Arabidopsis thaliana MES1 (Methylesterase 1)

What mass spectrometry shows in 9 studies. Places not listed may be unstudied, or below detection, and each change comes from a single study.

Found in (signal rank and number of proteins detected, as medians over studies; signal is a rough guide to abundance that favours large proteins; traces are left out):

- root [rank 2800 of 6600 (3 studies, 1600 to 4700)]
- whole plant [rank 2400 of 4300 (2 studies, 2200 to 2500)]
- seedling [rank 3000 of 6100 (3 studies, 2400 to 3200)]

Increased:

- 150 mM NaCl for 2 days vs untreated, in Col-0 — seedlings of Arabidopsis thaliana Col-0 — 2.1-fold (n=3)
- carbon starvation vs control with carbon — Arabidopsis thaliana Col-0 plants — 2-fold (n=4)
- nitrogen starvation vs control with nitrogen — Arabidopsis thaliana Col-0 plants — 2.1-fold (n=4)
- carbon starvation vs control with carbon, in atg7 knockout — Arabidopsis thaliana plants — 1.8-fold (n=4)